**MGAL_10B038442 Serine/threonine-protein phosphatase, Mytilus galloprovincialis [A0A8B6EPD3]**

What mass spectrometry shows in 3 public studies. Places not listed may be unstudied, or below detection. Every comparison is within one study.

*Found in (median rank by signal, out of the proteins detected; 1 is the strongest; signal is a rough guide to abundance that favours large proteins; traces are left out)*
- hemocytes	no. 310 of 1100 (1 study)
- gill	no. 900 of 3600 (1 study)
- oocytes	no. 950 of 2700 (1 study)